Homo sapiens Complement C1q tumor necrosis factor-related protein 2 (C1QTNF2)

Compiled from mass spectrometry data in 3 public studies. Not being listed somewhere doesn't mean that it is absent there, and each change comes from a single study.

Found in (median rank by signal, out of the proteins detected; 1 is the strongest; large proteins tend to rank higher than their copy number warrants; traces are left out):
skin [#2900 of 4800 (1 study)]
thoracic aorta [#3800 of 6800 (1 study)]

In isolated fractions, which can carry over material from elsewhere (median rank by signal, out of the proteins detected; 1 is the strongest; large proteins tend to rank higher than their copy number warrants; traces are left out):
U2OS cells, chromatin [#840 of 3100 (1 study)]